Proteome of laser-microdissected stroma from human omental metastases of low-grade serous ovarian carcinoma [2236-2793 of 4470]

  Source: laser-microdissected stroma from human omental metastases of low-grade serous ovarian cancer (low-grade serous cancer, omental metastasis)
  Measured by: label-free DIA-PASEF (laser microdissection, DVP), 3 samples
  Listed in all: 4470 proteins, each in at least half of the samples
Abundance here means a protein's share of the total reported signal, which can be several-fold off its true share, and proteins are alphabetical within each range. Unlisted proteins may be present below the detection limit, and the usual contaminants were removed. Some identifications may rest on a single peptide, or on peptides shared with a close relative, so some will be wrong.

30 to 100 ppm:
  ABCD4 – Lysosomal cobalamin transporter ABCD4
  ABCF1 – ATP-binding cassette sub-family F member 1
  ABI1 – Abl interactor 1
  ACAP2 – Arf-GAP with coiled-coil, ANK repeat and PH domain-containing protein 2
  ADD2 – Beta-adducin
  AGFG1 – Arf-GAP domain and FG repeat-containing protein 1
  AIMP1 – Aminoacyl tRNA synthase complex-interacting multifunctional protein 1
  ALAD – Delta-aminolevulinic acid dehydratase
  ANGPTL2 – Angiopoietin-related protein 2
  AP1S2 – AP-1 complex subunit sigma-2
  ARF6 – ADP-ribosylation factor 6
  ARHGAP18 – Rho GTPase-activating protein 18
  ARHGAP22 – Rho GTPase-activating protein 22
  ARL6IP4 – ADP-ribosylation factor-like protein 6-interacting protein 4
  ARMCX1 – Armadillo repeat-containing X-linked protein 1
  ARPIN – Arpin
  ATG7 – Ubiquitin-like modifier-activating enzyme ATG7
  ATL1 – Atlastin-1
  ATOX1 – Copper transport protein ATOX1
  ATP2B1 – Plasma membrane calcium-transporting ATPase 1
  ATP6V0A1 – V-type proton ATPase 116 kDa subunit a 1
  ATP6V1C1 – V-type proton ATPase subunit C 1
  BABAM1 – BRISC and BRCA1-A complex member 1
  BAG3 – BAG family molecular chaperone regulator 3
  BCAR1 – Breast cancer anti-estrogen resistance protein 1
  BCAT1 – Branched-chain-amino-acid aminotransferase, cytosolic
  BLMH – Bleomycin hydrolase
  BPTF – Nucleosome-remodeling factor subunit BPTF
  C1QBP – Complement component 1 Q subcomponent-binding protein, mitochondrial
  C1QTNF5 – Complement C1q tumor necrosis factor-related protein 5
  CARD19 – Caspase recruitment domain-containing protein 19
  CARM1 – Histone-arginine methyltransferase CARM1
  CASP1 – Caspase-1
  CCDC13 – Coiled-coil domain-containing protein 13
  CCDC22 – Coiled-coil domain-containing protein 22
  CCDC80 – Coiled-coil domain-containing protein 80
  CCDC9 – Coiled-coil domain-containing protein 9
  CCDC90B – Coiled-coil domain-containing protein 90B, mitochondrial
  CD163 – Scavenger receptor cysteine-rich type 1 protein M130
  CDC42BPB – Serine/threonine-protein kinase MRCK beta
  CES1 – Liver carboxylesterase 1
  CFD – Complement factor D
  CFHR2/CFHR1 – Complement factor H-related protein 2
  CHMP2B – Charged multivesicular body protein 2b
  CNOT1 – CCR4-NOT transcription complex subunit 1
  COG6 – Conserved oligomeric Golgi complex subunit 6
  COPS5 – COP9 signalosome complex subunit 5
  COPZ1 – Coatomer subunit zeta-1
  CRMP1 – Dihydropyrimidinase-related protein 1
  CSNK1A1 – Casein kinase I isoform alpha
  CSPG4 – Chondroitin sulfate proteoglycan 4
  CSTF2 – Cleavage stimulation factor subunit 2
  CYBA – Cytochrome b-245 light chain
  DAB2 – Disabled homolog 2
  DBT – Lipoamide acyltransferase component of branched-chain alpha-keto acid dehydrogenase complex, mitochondrial
  DCAKD – Dephospho-CoA kinase domain-containing protein
  DDX27 – Probable ATP-dependent RNA helicase DDX27
  DERA – Deoxyribose-phosphate aldolase
  DNAJB1 – DnaJ homolog subfamily B member 1
  DNAJC13 – DnaJ homolog subfamily C member 13
  DNPH1 – 5-hydroxymethyl-dUMP N-hydrolase
  DOCK11 – Dedicator of cytokinesis protein 11
  DPY30 – Protein dpy-30 homolog
  EDC4 – Enhancer of mRNA-decapping protein 4
  EIF1AY/EIF1AX – Eukaryotic translation initiation factor 1A, Y-chromosomal
  EIF2B3 – Translation initiation factor eIF2B subunit gamma
  EIF5A2 – Eukaryotic translation initiation factor 5A-2
  ELN – Elastin
  ENSA – Alpha-endosulfine
  EPPK1 – Epiplakin
  ERAP2 – Endoplasmic reticulum aminopeptidase 2
  EVL – Ena/VASP-like protein
  EXOC3 – Exocyst complex component 3
  EXOC8 – Exocyst complex component 8
  F9 – Coagulation factor IX
  FAM162A – Protein FAM162A
  FCER1G – High affinity immunoglobulin epsilon receptor subunit gamma
  FCGRT – IgG receptor FcRn large subunit p51
  FMNL1 – Formin-like protein 1
  FNDC3A – Fibronectin type-III domain-containing protein 3A
  FTO – Alpha-ketoglutarate-dependent dioxygenase FTO
  GALNT5 – Polypeptide N-acetylgalactosaminyltransferase 5
  GAS6 – Growth arrest-specific protein 6
  GIMAP1 – GTPase IMAP family member 1
  GPR107 – Protein GPR107
  HACD3 – Very-long-chain (3R)-3-hydroxyacyl-CoA dehydratase 3
  HAGH – Hydroxyacylglutathione hydrolase, mitochondrial
  HDGFL2 – Hepatoma-derived growth factor-related protein 2
  HSPBP1 – Hsp70-binding protein 1
  IDE – Insulin-degrading enzyme
  IDH3A – Isocitrate dehydrogenase [NAD] subunit alpha, mitochondrial
  IGBP1 – Immunoglobulin-binding protein 1
  IGFBP2 – Insulin-like growth factor-binding protein 2
  INTS10 – Integrator complex subunit 10
  IPO4 – Importin-4
  IRAG1 – Inositol 1,4,5-triphosphate receptor associated 1
  IRF2BP2 – Interferon regulatory factor 2-binding protein 2
  ITGA3 – Integrin alpha-3
  ITIH3 – Inter-alpha-trypsin inhibitor heavy chain H3
  ITSN2 – Intersectin-2
  JPT2 – Jupiter microtubule associated homolog 2
  JUP – Junction plakoglobin
  KDSR – 3-ketodihydrosphingosine reductase
  LARP1 – La-related protein 1
  LCN2 – Neutrophil gelatinase-associated lipocalin
  LIX1L – LIX1-like protein
  LNPEP – Leucyl-cystinyl aminopeptidase
  LOX – Protein-lysine 6-oxidase
  MAN1A1 – Mannosyl-oligosaccharide 1,2-alpha-mannosidase IA
  MAP2K1 – Dual specificity mitogen-activated protein kinase kinase 1
  MAP4K5 – Mitogen-activated protein kinase kinase kinase kinase 5
  MCAM – Cell surface glycoprotein MUC18
  MEMO1 – Protein MEMO1
  METAP2 – Methionine aminopeptidase 2
  MGAT1 – Alpha-1,3-mannosyl-glycoprotein 2-beta-N-acetylglucosaminyltransferase
  MPO – Myeloperoxidase
  MRE11 – Double-strand break repair protein MRE11
  MRPL38 – Large ribosomal subunit protein mL38
  MTAP – S-methyl-5'-thioadenosine phosphorylase
  MX1 – Interferon-induced GTP-binding protein Mx1
  MX2 – Interferon-induced GTP-binding protein Mx2
  MXRA8 – Matrix remodeling-associated protein 8
  MYL6B – Myosin light chain 6B
  MYO3B – Myosin-IIIb
  MYO6 – Unconventional myosin-VI
  NAE1 – NEDD8-activating enzyme E1 regulatory subunit
  NAGA – Alpha-N-acetylgalactosaminidase
  NDRG1 – Protein NDRG1
  NEGR1 – Neuronal growth regulator 1
  NEK9 – Serine/threonine-protein kinase Nek9
  NFYC – Nuclear transcription factor Y subunit gamma
  NME3 – Nucleoside diphosphate kinase 3
  NRP1 – Neuropilin-1
  NUP155 – Nuclear pore complex protein Nup155
  NUP160 – Nuclear pore complex protein Nup160
  NUP205 – Nuclear pore complex protein Nup205
  NUP214 – Nuclear pore complex protein Nup214
  NUP88 – Nuclear pore complex protein Nup88
  NUP98 – Nuclear pore complex protein Nup98-Nup96
  OAS3 – 2'-5'-oligoadenylate synthase 3
  OMD – Osteomodulin
  PCNP – PEST proteolytic signal-containing nuclear protein
  PDGFRL – Platelet-derived growth factor receptor-like protein
  PFAS – Phosphoribosylformylglycinamidine synthase
  PFDN2 – Prefoldin subunit 2
  PLAA – Phospholipase A-2-activating protein
  PLBD2 – Putative phospholipase B-like 2
  PNN – Pinin
  POLR2E – DNA-directed RNA polymerases I, II, and III subunit RPABC1
  PON3 – Serum paraoxonase/lactonase 3
  POTEJ – POTE ankyrin domain family member J
  PPIL1 – Peptidyl-prolyl cis-trans isomerase-like 1
  PPM1A – Protein phosphatase 1A
  PPP3R1 – Calcineurin subunit B type 1
  PPT1 – Palmitoyl-protein thioesterase 1
  PRCP – Lysosomal Pro-X carboxypeptidase
  PRPF3 – U4/U6 small nuclear ribonucleoprotein Prp3
  PRPS1 – Ribose-phosphate pyrophosphokinase 1
  PRRC1 – Protein PRRC1
  PTTG1IP – Pituitary tumor-transforming gene 1 protein-interacting protein
  QSOX1 – Sulfhydryl oxidase 1
  RAB23 – Ras-related protein Rab-23
  RAB33B – Ras-related protein Rab-33B
  RABGGTA – Geranylgeranyl transferase type-2 subunit alpha
  RB1CC1 – RB1-inducible coiled-coil protein 1
  RBM12 – RNA-binding protein 12
  RBMS1 – RNA-binding motif, single-stranded-interacting protein 1
  RBMXL1 – RNA binding motif protein, X-linked-like-1
  RMDN3 – Regulator of microtubule dynamics protein 3
  RPA2 – Replication protein A 32 kDa subunit
  S100A14 – Protein S100-A14
  S100A8 – Protein S100-A8
  SCFD2 – Sec1 family domain-containing protein 2
  SCO1 – Protein SCO1 homolog, mitochondrial
  SCRIB – Protein scribble homolog
  SERPINA5 – Plasma serine protease inhibitor
  SERPINB8 – Serpin B8
  SF3A3 – Splicing factor 3A subunit 3
  SKIC3 – Superkiller complex protein 3
  SKIC8 – Superkiller complex protein 8
  SLC25A22 – Mitochondrial glutamate carrier 1
  SLK – STE20-like serine/threonine-protein kinase
  SMARCA5 – SWI/SNF-related matrix-associated actin-dependent regulator of chromatin subfamily A member 5
  SNTB1 – Beta-1-syntrophin
  SNW1 – SNW domain-containing protein 1
  SORBS1 – Sorbin and SH3 domain-containing protein 1
  SORBS2 – Sorbin and SH3 domain-containing protein 2
  SRSF9 – Serine/arginine-rich splicing factor 9
  SSH3 – Protein phosphatase Slingshot homolog 3
  SSPN – Sarcospan
  STAMBP – STAM-binding protein
  STARD3 – StAR-related lipid transfer protein 3
  SYNPO – Synaptopodin
  TACC1 – Transforming acidic coiled-coil-containing protein 1
  TBCD – Tubulin-specific chaperone D
  TECR – Very-long-chain enoyl-CoA reductase
  TGFB1 – Transforming growth factor beta-1 proprotein
  TIPRL – TIP41-like protein
  TMEM11 – Transmembrane protein 11, mitochondrial
  TMEM126A – Transmembrane protein 126A
  TMEM214 – Transmembrane protein 214
  TNS2 – Tensin-2
  TOR4A – Torsin-4A
  TP53BP1 – TP53-binding protein 1
  TPBG – Trophoblast glycoprotein
  TRA2A – Transformer-2 protein homolog alpha
  TRIOBP – TRIO and F-actin-binding protein
  TTLL12 – Tubulin--tyrosine ligase-like protein 12
  UBA7 – Ubiquitin-like modifier-activating enzyme 7
  UBE2K – Ubiquitin-conjugating enzyme E2 K
  UBE2L6 – Ubiquitin/ISG15-conjugating enzyme E2 L6
  UBQLN1 – Ubiquilin-1
  UBXN6 – UBX domain-containing protein 6
  UQCRQ – Cytochrome b-c1 complex subunit 8
  USP9X – Ubiquitin carboxyl-terminal hydrolase 9X
  VAC14 – Protein VAC14 homolog
  VASN – Vasorin
  VPS18 – Vacuolar protein sorting-associated protein 18 homolog
  VPS33A – Vacuolar protein sorting-associated protein 33A
  VTI1B – Vesicle transport through interaction with t-SNAREs homolog 1B
  VWF – von Willebrand factor
  WASHC5 – WASH complex subunit 5
  WNK1 – Serine/threonine-protein kinase WNK1
  XPOT – Exportin-T
  YAP1 – Transcriptional coactivator YAP1
  YARS2 – Tyrosine--tRNA ligase, mitochondrial
  ZC3H4 – Zinc finger CCCH domain-containing protein 4
  ZNF512 – Zinc finger protein 512

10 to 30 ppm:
  ABCF3 – ATP-binding cassette sub-family F member 3
  ABHD11 – sn-1-specific diacylglycerol lipase ABHD11
  ACAD9 – Complex I assembly factor ACAD9, mitochondrial
  ACADSB – Short/branched chain specific acyl-CoA dehydrogenase, mitochondrial
  ACE – Angiotensin-converting enzyme
  ACOT13 – Acyl-coenzyme A thioesterase 13
  ACP2 – Lysosomal acid phosphatase
  ACSL1 – Long-chain-fatty-acid--CoA ligase 1
  ACTR1B – Beta-centractin
  ADRM1 – Proteasomal ubiquitin receptor ADRM1
  ADSL – Adenylosuccinate lyase
  AFDN – Afadin
  ALDH16A1 – Aldehyde dehydrogenase family 16 member A1
  ALDH1L1 – Cytosolic 10-formyltetrahydrofolate dehydrogenase
  ALDH5A1 – Succinate-semialdehyde dehydrogenase, mitochondrial
  ALG5 – Dolichyl-phosphate beta-glucosyltransferase
  ANP32E – Acidic leucine-rich nuclear phosphoprotein 32 family member E
  ANTXR2 – Anthrax toxin receptor 2
  APPL2 – DCC-interacting protein 13-beta
  ARHGAP17 – Rho GTPase-activating protein 17
  ARHGAP21 – Rho GTPase-activating protein 21
  ARHGAP25 – Rho GTPase-activating protein 25
  ARL6IP1 – ADP-ribosylation factor-like protein 6-interacting protein 1
  ATG4B – Cysteine protease ATG4B
  ATP1B3 – Sodium/potassium-transporting ATPase subunit beta-3
  ATP5IF1 – ATPase inhibitor, mitochondrial
  ATP6AP1 – V-type proton ATPase subunit S1
  ATP6V1D – V-type proton ATPase subunit D
  BAZ1B – Tyrosine-protein kinase BAZ1B
  BCL2A1 – Bcl-2-related protein A1
  BDP1 – Transcription factor TFIIIB component B'' homolog
  BET1L – BET1-like protein
  BLOC1S2 – Biogenesis of lysosome-related organelles complex 1 subunit 2
  BOLA2 – BolA-like protein 2
  C19orf53 – Leydig cell tumor 10 kDa protein homolog
  C4BPB – C4b-binding protein beta chain
  CAB39L – Calcium-binding protein 39-like
  CAP2 – Adenylyl cyclase-associated protein 2
  CAV2 – Caveolin-2
  CCDC124 – Coiled-coil domain-containing protein 124
  CD109 – CD109 antigen
  CD248 – Endosialin
  CDK4 – Cyclin-dependent kinase 4
  CDK5RAP3 – CDK5 regulatory subunit-associated protein 3
  CDK9 – Cyclin-dependent kinase 9
  CEPT1 – Choline/ethanolaminephosphotransferase 1
  CFL2 – Cofilin-2
  CGGBP1 – CGG triplet repeat-binding protein 1
  CHI3L1 – Chitinase-3-like protein 1
  CHMP1A – Charged multivesicular body protein 1a
  CHPF – Chondroitin sulfate synthase 2
  CHTOP – Chromatin target of PRMT1 protein
  CLCC1 – Chloride channel CLIC-like protein 1
  CLIC3 – Chloride intracellular channel protein 3
  CMAS – N-acylneuraminate cytidylyltransferase
  CMPK2 – UMP-CMP kinase 2, mitochondrial
  COG5 – Conserved oligomeric Golgi complex subunit 5
  COG7 – Conserved oligomeric Golgi complex subunit 7
  COMMD5 – COMM domain-containing protein 5
  CPNE2 – Copine-2
  CPSF1 – Cleavage and polyadenylation specificity factor subunit 1
  CRACR2B – EF-hand calcium-binding domain-containing protein 4A
  CRAT – Carnitine O-acetyltransferase
  CSTF3 – Cleavage stimulation factor subunit 3
  CTBP2 – C-terminal-binding protein 2
  CTNNA2 – Catenin alpha-2
  CTNNBL1 – Beta-catenin-like protein 1
  CTSS – Cathepsin S
  CUL1 – Cullin-1
  CUL3 – Cullin-3
  CYBC1 – Cytochrome b-245 chaperone 1
  CZIB – CXXC motif containing zinc binding protein
  DBI – Acyl-CoA-binding protein
  DCLK1 – Serine/threonine-protein kinase DCLK1
  DDX51 – ATP-dependent RNA helicase DDX51
  DERL1 – Derlin-1
  DFFA – DNA fragmentation factor subunit alpha
  DHRS4 – Dehydrogenase/reductase SDR family member 4
  DIABLO – Diablo IAP-binding mitochondrial protein
  DOCK1 – Dedicator of cytokinesis protein 1
  DOCK7 – Dedicator of cytokinesis protein 7
  DRAP1 – Dr1-associated corepressor
  DRG2 – Developmentally-regulated GTP-binding protein 2
  DUSP3 – Dual specificity protein phosphatase 3
  DYNC1LI1 – Cytoplasmic dynein 1 light intermediate chain 1
  EBNA1BP2 – Probable rRNA-processing protein EBP2
  EEFSEC – Selenocysteine-specific elongation factor
  EIF2B1 – Translation initiation factor eIF2B subunit alpha
  EIF2B5 – Translation initiation factor eIF2B subunit epsilon
  ELP1 – Elongator complex protein 1
  EMC8 – ER membrane protein complex subunit 8
  EML3 – Echinoderm microtubule-associated protein-like 3
  ENPP2 – Autotaxin
  ENY2 – Transcription and mRNA export factor ENY2
  EPHX2 – Bifunctional epoxide hydrolase 2
  EPS8L2 – Epidermal growth factor receptor kinase substrate 8-like protein 2
  EXOC2 – Exocyst complex component 2
  FCSK – L-fucose kinase
  FECH – Ferrochelatase, mitochondrial
  FGL2 – Fibroleukin
  FIP1L1 – Pre-mRNA 3'-end-processing factor FIP1
  FKBP5 – Peptidyl-prolyl cis-trans isomerase FKBP5
  FNTA – Protein farnesyltransferase/geranylgeranyltransferase type-1 subunit alpha
  FRMD8 – FERM domain-containing protein 8
  FTSJ3 – pre-rRNA 2'-O-ribose RNA methyltransferase FTSJ3
  FYCO1 – FYVE and coiled-coil domain-containing protein 1
  FZD7 – Frizzled-7
  GALK2 – N-acetylgalactosamine kinase
  GLB1 – Beta-galactosidase
  GLRX3 – Glutaredoxin-3
  GLYR1 – Cytokine-like nuclear factor N-PAC
  GMDS – GDP-mannose 4,6 dehydratase
  GMPR2 – GMP reductase 2
  GNL1 – Guanine nucleotide-binding protein-like 1
  GNS – N-acetylglucosamine-6-sulfatase
  GOLGA3 – Golgin subfamily A member 3
  GPD2 – Glycerol-3-phosphate dehydrogenase, mitochondrial
  GPX4 – Phospholipid hydroperoxide glutathione peroxidase GPX4
  GRK2 – Beta-adrenergic receptor kinase 1
  GSK3B – Glycogen synthase kinase-3 beta
  GTPBP4 – GTP-binding protein 4
  H2AC20 – Histone H2A type 2-C
  HAAO – 3-hydroxyanthranilate 3,4-dioxygenase
  HDGFL3 – Hepatoma-derived growth factor-related protein 3
  HDHD2 – Haloacid dehalogenase-like hydrolase domain-containing protein 2
  HDHD3 – Haloacid dehalogenase-like hydrolase domain-containing protein 3
  HEBP2 – Heme-binding protein 2
  HMOX2 – Heme oxygenase 2
  HOOK3 – Protein Hook homolog 3
  HSP90AB4P – Putative heat shock protein HSP 90-beta 4
  HTRA2 – Serine protease HTRA2, mitochondrial
  IDH3B – Isocitrate dehydrogenase [NAD] subunit beta, mitochondrial
  IDH3G – Isocitrate dehydrogenase [NAD] subunit gamma, mitochondrial
  IDUA – Alpha-L-iduronidase
  IER3IP1 – Immediate early response 3-interacting protein 1
  IFIT2 – Interferon-induced protein with tetratricopeptide repeats 2
  IGHD – Immunoglobulin heavy constant delta
  IGHG3 – Immunoglobulin heavy constant gamma 3
  IGHV2-70D – Immunoglobulin heavy variable 2-70D
  IGHV4-28 – Immunoglobulin heavy variable 4-28
  IGKJ3 – Immunoglobulin kappa joining 3
  IGKV1D-13/IGKV1-13 – Immunoglobulin kappa variable 1D-13
  IGLV3-1 – Immunoglobulin lambda variable 3-1
  IGLV4-69 – Immunoglobulin lambda variable 4-69
  IGLV8-61 – Immunoglobulin lambda variable 8-61
  IK – Protein Red
  IL16 – Pro-interleukin-16
  IQGAP2 – Ras GTPase-activating-like protein IQGAP2
  IRAK4 – Interleukin-1 receptor-associated kinase 4
  JAM3 – Junctional adhesion molecule C
  KIAA0930 – Uncharacterized protein KIAA0930
  KIF13B – Kinesin-like protein KIF13B
  LCP2 – Lymphocyte cytosolic protein 2
  LPA – Apolipoprotein(a)
  LSS – Lanosterol synthase
  LUZP1 – Leucine zipper protein 1
  MAN2A1 – Alpha-mannosidase 2
  MAN2B1 – Lysosomal alpha-mannosidase
  MARS1 – Methionine--tRNA ligase, cytoplasmic
  ME1 – NADP-dependent malic enzyme
  METTL26 – Methyltransferase-like 26
  MFN2 – Mitofusin-2
  MFSD10 – Major facilitator superfamily domain-containing protein 10
  MGST3 – Glutathione S-transferase 3, mitochondrial
  MIA2 – Melanoma inhibitory activity protein 2
  MINPP1 – Multiple inositol polyphosphate phosphatase 1
  MIX23 – Protein MIX23
  MMP9 – Matrix metalloproteinase-9
  MMS19 – MMS19 nucleotide excision repair protein homolog
  MRPL12 – Large ribosomal subunit protein bL12m
  MRPS34 – Small ribosomal subunit protein mS34
  MTX2 – Metaxin-2
  NAA15 – N-alpha-acetyltransferase 15, NatA auxiliary subunit
  NAAA – N-acylethanolamine-hydrolyzing acid amidase
  NADK2 – NAD kinase 2, mitochondrial
  NAPG – Gamma-soluble NSF attachment protein
  NAT10 – RNA cytidine acetyltransferase
  NAXD – ATP-dependent (S)-NAD(P)H-hydrate dehydratase
  NBEA – Neurobeachin
  NDUFA12 – NADH dehydrogenase [ubiquinone] 1 alpha subcomplex subunit 12
  NDUFA6 – NADH dehydrogenase [ubiquinone] 1 alpha subcomplex subunit 6
  NDUFB3 – NADH dehydrogenase [ubiquinone] 1 beta subcomplex subunit 3
  NDUFB5 – NADH dehydrogenase [ubiquinone] 1 beta subcomplex subunit 5, mitochondrial
  NDUFS8 – NADH dehydrogenase [ubiquinone] iron-sulfur protein 8, mitochondrial
  NELFB – Negative elongation factor B
  NFKB2 – Nuclear factor NF-kappa-B p100 subunit
  NFKBIA – NF-kappa-B inhibitor alpha
  NHERF2 – Na(+)/H(+) exchange regulatory cofactor NHE-RF2
  NHP2 – H/ACA ribonucleoprotein complex subunit 2
  NIPSNAP1 – Protein NipSnap homolog 1
  NPLOC4 – Nuclear protein localization protein 4 homolog
  NPTXR – Neuronal pentraxin receptor
  NUP107 – Nuclear pore complex protein Nup107
  NUP153 – Nuclear pore complex protein Nup153
  NUP50 – Nuclear pore complex protein Nup50
  OGFR – Opioid growth factor receptor
  OSBPL1A – Oxysterol-binding protein-related protein 1
  OSBPL3 – Oxysterol-binding protein-related protein 3
  OXCT1 – Succinyl-CoA:3-ketoacid coenzyme A transferase 1, mitochondrial
  PARP14 – Protein mono-ADP-ribosyltransferase PARP14
  PBXIP1 – Pre-B-cell leukemia transcription factor-interacting protein 1
  PCCA – Propionyl-CoA carboxylase alpha chain, mitochondrial
  PCK2 – Phosphoenolpyruvate carboxykinase [GTP], mitochondrial
  PDE4DIP – Myomegalin
  PDS5A – Sister chromatid cohesion protein PDS5 homolog A
  PDXP – Chronophin
  PES1 – Pescadillo homolog
  PFDN1 – Prefoldin subunit 1
  PFDN6 – Prefoldin subunit 6
  PFKP – ATP-dependent 6-phosphofructokinase, platelet type
  PIGS – GPI-anchor transamidase component PIGS
  PKN1 – Serine/threonine-protein kinase N1
  PKP2 – Plakophilin-2
  PLCB3 – 1-phosphatidylinositol 4,5-bisphosphate phosphodiesterase beta-3
  PLD3 – 5'-3' exonuclease PLD3
  PLRG1 – Pleiotropic regulator 1
  PNPLA6 – Patatin-like phospholipase domain-containing protein 6
  PNPO – Pyridoxine-5'-phosphate oxidase
  PODXL – Podocalyxin
  POGLUT1 – Protein O-glucosyltransferase 1
  POGLUT2 – Protein O-glucosyltransferase 2
  POLR1C – DNA-directed RNA polymerases I and III subunit RPAC1
  PON1 – Serum paraoxonase/arylesterase 1
  PPAT – Amidophosphoribosyltransferase
  PPHLN1 – Periphilin-1
  PPP1R12C – Protein phosphatase 1 regulatory subunit 12C
  PPP1R13L – RelA-associated inhibitor
  PPP1R21 – Protein phosphatase 1 regulatory subunit 21
  PPP2CA – Serine/threonine-protein phosphatase 2A catalytic subunit alpha isoform
  PPP6R2 – Serine/threonine-protein phosphatase 6 regulatory subunit 2
  PRKRA – Interferon-inducible double-stranded RNA-dependent protein kinase activator A
  PRNP – Major prion protein
  PRP4K – Serine/threonine-protein kinase PRP4 homolog
  PRPSAP2 – Phosphoribosyl pyrophosphate synthase-associated protein 2
  PRRC2C – Protein PRRC2C
  PRRX1 – Paired mesoderm homeobox protein 1
  PRTN3 – Myeloblastin
  PSME3 – Proteasome activator complex subunit 3
  PTBP2 – Polypyrimidine tract-binding protein 2
  PUM1 – Pumilio homolog 1
  PURB – Transcriptional regulator protein Pur-beta
  RAB27A – Ras-related protein Rab-27A
  RAB32 – Ras-related protein Rab-32
  RAB3GAP2 – Rab3 GTPase-activating protein non-catalytic subunit
  RAD23A – UV excision repair protein RAD23 homolog A
  RAI1 – Retinoic acid-induced protein 1
  RANBP3 – Ran-binding protein 3
  RAP1GDS1 – Rap1 GTPase-GDP dissociation stimulator 1
  RBFOX2/RBFOX1 – RNA binding protein fox-1 homolog 2
  RBM10 – RNA-binding protein 10
  RBM17 – Splicing factor 45
  RBM8A – RNA-binding protein 8A
  RETREG3 – Reticulophagy regulator 3
  RFT1 – Man(5)GlcNAc(2)-PP-dolichol translocation protein RFT1
  RHOT2 – Mitochondrial Rho GTPase 2
  RIPOR1 – Rho family-interacting cell polarization regulator 1
  ROR2 – Tyrosine-protein kinase transmembrane receptor ROR2
  RPA3 – Replication protein A 14 kDa subunit
  RPF2 – Ribosome production factor 2 homolog
  RPS15 – Small ribosomal subunit protein uS19
  RRP12 – RRP12-like protein
  S100A16 – Protein S100-A16
  S100A2 – Protein S100-A2
  SAA1 – Serum amyloid A-1 protein
  SAMM50 – Sorting and assembly machinery component 50 homolog
  SCIN – Scinderin
  SEC62 – Translocation protein SEC62
  SEPHS1 – Selenide, water dikinase 1
  SHFL – Shiftless antiviral inhibitor of ribosomal frameshifting protein
  SKIC2 – Superkiller complex protein 2
  SLC16A1 – Monocarboxylate transporter 1
  SLC2A3/SLC2A14 – Solute carrier family 2, facilitated glucose transporter member 3
  SLC30A7 – Zinc transporter 7
  SLC35F6 – Solute carrier family 35 member F6
  SLC3A2 – Amino acid transporter heavy chain SLC3A2
  SLTM – SAFB-like transcription modulator
  SMCHD1 – Structural maintenance of chromosomes flexible hinge domain-containing protein 1
  SMS – Spermine synthase
  SNRPB2 – U2 small nuclear ribonucleoprotein B''
  SNX4 – Sorting nexin-4
  SPARCL1 – SPARC-like protein 1
  SPG11 – Spatacsin
  SPN – Leukosialin
  SRSF10 – Serine/arginine-rich splicing factor 10
  SRSF11 – Serine/arginine-rich splicing factor 11
  STAT5B – Signal transducer and activator of transcription 5B
  STAT6 – Signal transducer and activator of transcription 6
  STAU1 – Double-stranded RNA-binding protein Staufen homolog 1
  SUMF2 – Inactive C-alpha-formylglycine-generating enzyme 2
  SUPT16H – FACT complex subunit SPT16
  SUPT5H – Transcription elongation factor SPT5
  SURF4 – Surfeit locus protein 4
  TAP1 – Antigen peptide transporter 1
  TBC1D9B – TBC1 domain family member 9B
  TBL1XR1 – F-box-like/WD repeat-containing protein TBL1XR1
  TCEAL5/TCEAL3 – Transcription elongation factor A protein-like 5
  TCIRG1 – V-type proton ATPase 116 kDa subunit a 3
  TCP11X1/TCP11X2 – T-complex protein 11-like X-linked protein 1
  TIAL1 – Nucleolysin TIAR
  TIGAR – Fructose-2,6-bisphosphatase TIGAR
  TIMP1 – Metalloproteinase inhibitor 1
  TLK2 – Serine/threonine-protein kinase tousled-like 2
  TMBIM1 – Protein lifeguard 3
  TMED1 – Transmembrane emp24 domain-containing protein 1
  TMEM115 – Transmembrane protein 115
  TMEM245 – Transmembrane protein 245
  TRIM22 – E3 ubiquitin-protein ligase TRIM22
  TRIM47 – E3 ubiquitin-protein ligase TRIM47
  TSPYL5 – Testis-specific Y-encoded-like protein 5
  TST – Thiosulfate sulfurtransferase
  TTC13 – Tetratricopeptide repeat protein 13
  UBAP2L – Ubiquitin-associated protein 2-like
  UBL4A – Ubiquitin-like protein 4A
  UBR5 – E3 ubiquitin-protein ligase UBR5
  UBXN1 – UBX domain-containing protein 1
  UBXN4 – UBX domain-containing protein 4
  UNC45A – Protein unc-45 homolog A
  UROD – Uroporphyrinogen decarboxylase
  USE1 – Vesicle transport protein USE1
  VPS11 – Vacuolar protein sorting-associated protein 11 homolog
  VPS26B – Vacuolar protein sorting-associated protein 26B
  VPS26C – Vacuolar protein sorting-associated protein 26C
  VPS39 – Vam6/Vps39-like protein
  WBP11 – WW domain-binding protein 11
  WDR18 – WD repeat-containing protein 18
  WDR91 – WD repeat-containing protein 91
  XPC – DNA repair protein complementing XP-C cells
  YTHDF3 – YTH domain-containing family protein 3
  ZMPSTE24 – CAAX prenyl protease 1 homolog
  ZNF22 – Zinc finger protein 22